Sus scrofa MRPL45 (Large ribosomal subunit protein mL45)

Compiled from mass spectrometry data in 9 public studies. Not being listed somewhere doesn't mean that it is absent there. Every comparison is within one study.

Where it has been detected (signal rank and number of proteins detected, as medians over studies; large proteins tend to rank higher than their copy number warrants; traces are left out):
• anterior pituitary cells	#1000 of 6400 (1 study)
• cecum	#1400 of 3500 (1 study)
• longissimus dorsi muscle	#1900 of 5100 (1 study)
• pancreatic ductal organoids	#2900 of 8300 (1 study)
• left ventricle	#2400 of 5000 (1 study)
• right ventricle	#2700 of 5000 (1 study)
• duodenum	#2200 of 3500 (1 study)
• granulosa cells	#2200 of 3100 (1 study)
• ileum	#2300 of 3300 (1 study)
• liver	#3200 of 5600 (1 study)
• left atrium	#3200 of 5200 (1 study)
• right atrium	#3500 of 5200 (1 study)
• pancreas	#4100 of 6500 (2 studies, 4000 to 4100)

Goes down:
• longissimus dorsi muscle of large-body Lijiang pigs | 6 months vs 0 months old, large-body Lijiang pigs | 1.7-fold (n=3)
• longissimus dorsi muscle of small-body Lijiang pigs | 6 months vs 0 months old, small-body Lijiang pigs | 1.6-fold (n=3)